# Danio rerio eif3d (Eukaryotic translation initiation factor 3 subunit D)

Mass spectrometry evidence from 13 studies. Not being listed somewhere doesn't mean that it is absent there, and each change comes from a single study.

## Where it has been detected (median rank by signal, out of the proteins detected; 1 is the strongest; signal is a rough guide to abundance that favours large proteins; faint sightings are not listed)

• embryo | rank 470 of 5700 (2 studies, 400 to 540)
• retina | rank 320 of 1300 (1 study)
• PAC2 cells | rank 720 of 6400 (1 study)
• liver | rank 830 of 5200 (1 study)
• larva | rank 820 of 3700 (2 studies, 620 to 1000)
• larval trunk | rank 1100 of 5700 (1 study)
• endothelial cells | rank 710 of 2000 (1 study)
• sperm | rank 1300 of 4700 (1 study)
• atrium | rank 1500 of 5300 (1 study)
• ventricle | rank 1500 of 5000 (1 study)
• eye | rank 1400 of 2700 (1 study)

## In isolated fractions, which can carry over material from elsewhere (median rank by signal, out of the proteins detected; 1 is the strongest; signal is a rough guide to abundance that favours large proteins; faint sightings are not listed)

• lens, cortex | rank 320 of 1600 (1 study)
• lens, nucleus | rank 420 of 1500 (1 study)